RDH11 – NADP-retinol dehydrogenase, Bos taurus

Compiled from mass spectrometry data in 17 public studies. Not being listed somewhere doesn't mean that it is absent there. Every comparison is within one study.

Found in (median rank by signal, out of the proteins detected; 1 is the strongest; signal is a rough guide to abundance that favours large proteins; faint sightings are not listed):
sperm	no. 400 of 1700 (3 studies, 330 to 430)
4-6 cell embryo	no. 440 of 1600 (1 study)
embryo	no. 570 of 1700 (1 study)
blastocyst	no. 730 of 2300 (1 study)
cumulus cells	no. 750 of 2100 (1 study)
corpus luteum	no. 740 of 1700 (1 study)
milk somatic cells	no. 730 of 1500 (1 study)
8-12 cell embryo	no. 810 of 1600 (1 study)
kidney	no. 1600 of 5200 (1 study)
testis	no. 2100 of 4400 (1 study)
rumen epithelium	no. 1900 of 3000 (1 study)
myoblasts	no. 2600 of 4800 (1 study)
anterior pituitary	no. 2500 of 3800 (1 study)
granulosa cells	no. 2700 of 4100 (1 study)
arcuate nucleus	no. 2900 of 4300 (1 study)

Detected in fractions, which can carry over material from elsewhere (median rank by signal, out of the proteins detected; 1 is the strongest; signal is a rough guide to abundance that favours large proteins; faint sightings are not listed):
rod outer segments, membranes	no. 720 of 2900 (1 study)